**Endoribonuclease L-PSP (PP_3496), Pseudomonas putida [Q88H65]**

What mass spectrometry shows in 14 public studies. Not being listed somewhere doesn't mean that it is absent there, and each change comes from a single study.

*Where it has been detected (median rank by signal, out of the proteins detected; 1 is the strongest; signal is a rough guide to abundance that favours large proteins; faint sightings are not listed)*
• cultured cells — rank 690 of 2000 (14 studies, middle half 640 to 760)

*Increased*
• engineered Pseudomonas putida KT2440 strain 2162 cells; gacA deletion vs parent strain: 1.9x (n=4)
• Pseudomonas putida KT2440 CRISPRi strains engineered for isoprenol production; CRISPRi PP_0368+PP_0528+PP_0812 vs control strain: 2.5x (n=3)
• Pseudomonas putida KT2440 CRISPRi strains engineered for isoprenol production; CRISPRi PP_0812+PP_0813 vs control strain: 1.5x (n=3)
• Pseudomonas putida KT2440 CRISPRi strains engineered for isoprenol production; CRISPRi PP_0812+PP_0815+PP_2136 vs control strain: 1.6x (n=3)
• Pseudomonas putida KT2440 CRISPRi strains engineered for isoprenol production; CRISPRi PP_0813+PP_0814+PP_0815 vs control strain: 1.5x (n=3)
• Pseudomonas putida KT2440 CRISPRi strains engineered for isoprenol production; CRISPRi PP_0814+PP_0815+PP_1506 vs control strain: 3.2x (n=3)
• Pseudomonas putida KT2440 cells in early exponential growth; 0.2 mM NaF vs no NaF in crcB deletion: 1.6x (n=3)

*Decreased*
• Pseudomonas putida KT2440 cells; 50 uM PQQ vs DMSO, start-phase culture: 4.2x (n=4)
• genome-reduced Pseudomonas putida KT2440 SEM1.4 cells grown on acetate minimal medium; acetate-evolved clone vs parental strain, both grown in 100 mM acetate: 1.8x (n=4)
• genome-reduced Pseudomonas putida KT2440 SEM1.4 cells grown on acetate minimal medium; gacA E197K and fabB L77P double mutant vs parental strain, both grown in 100 mM acetate: 1.7x (n=4)